# coaD (Phosphopantetheine adenylyltransferase) in Pseudomonas aeruginosa

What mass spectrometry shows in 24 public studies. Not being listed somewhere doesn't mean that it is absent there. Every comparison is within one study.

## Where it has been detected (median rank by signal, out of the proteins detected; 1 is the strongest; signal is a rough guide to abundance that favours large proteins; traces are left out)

• pellicle biofilm	rank 430 of 1800 (1 study)
• cultured cells	rank 690 of 2600 (18 studies, middle half 530 to 820)
• intracellular in epithelial cells (Pseudomonas aeruginosa with Homo sapiens)	rank 1000 of 4200 (1 study)
• cultured cells (Pseudomonas aeruginosa with Pseudomonas phage WCHPA-P1)	rank 1100 of 3400 (1 study)
• cultured cells (Pseudomonas aeruginosa with Pseudomonas phage phiKZ)	rank 1100 of 3000 (2 studies, 700 to 1400)

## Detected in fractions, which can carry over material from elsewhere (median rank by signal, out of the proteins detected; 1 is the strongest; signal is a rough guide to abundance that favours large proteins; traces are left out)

• cultured cells, extracellular vesicles	rank 140 of 1800 (1 study)
• cultured cells, soluble fraction	rank 500 of 2200 (1 study)
• cultured cells, membranes	rank 900 of 3600 (1 study)

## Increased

• SsoPox W263I lactonase vs inactive SsoPox 5A8 — Pseudomonas aeruginosa PA14 cultures — 3.8-fold (n=4)
• SsoPox W263I plus GcL lactonases vs inactive SsoPox 5A8 — Pseudomonas aeruginosa PA14 cultures — 4.4-fold (n=4)

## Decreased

• carbenicillin (4 h) vs untreated 4 h control — Pseudomonas aeruginosa clinical isolate LESB58 grown in cation-adjusted Mueller-Hinton broth — 1.6-fold (n=4)